MMP1136, Rubrerythrin in Methanococcus maripaludis

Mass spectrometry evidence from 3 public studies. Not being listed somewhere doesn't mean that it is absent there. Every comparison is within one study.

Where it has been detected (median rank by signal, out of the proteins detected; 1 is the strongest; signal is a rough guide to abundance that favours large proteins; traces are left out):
• cultured cells [rank 120 of 730 (3 studies, 110 to 130)]
• cultured cells (Methanococcus maripaludis with Desulfovibrio vulgaris) [rank 400 of 3000 (1 study)]

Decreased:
• HR2 coculture sample 1000 vs ancestral coculture [syntrophic coculture of Methanococcus maripaludis and Desulfovibrio vulgaris]: 1.8-fold (n=5)